Danio rerio si:dkey-69o16.5 (Si:dkey-69o16.5) [A0A8M3BCA8]

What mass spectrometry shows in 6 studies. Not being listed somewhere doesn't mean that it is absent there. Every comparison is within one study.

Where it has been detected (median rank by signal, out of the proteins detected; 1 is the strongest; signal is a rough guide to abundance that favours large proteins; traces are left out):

  embryo [rank 1300 of 7700 (1 study)]
  sperm [rank 1900 of 4700 (1 study)]
  liver [rank 2400 of 5200 (1 study)]
  larva [rank 2700 of 6000 (1 study)]
  larval trunk [rank 3300 of 5700 (1 study)]
  atrium [rank 3200 of 5300 (1 study)]
  ventricle [rank 3200 of 5000 (1 study)]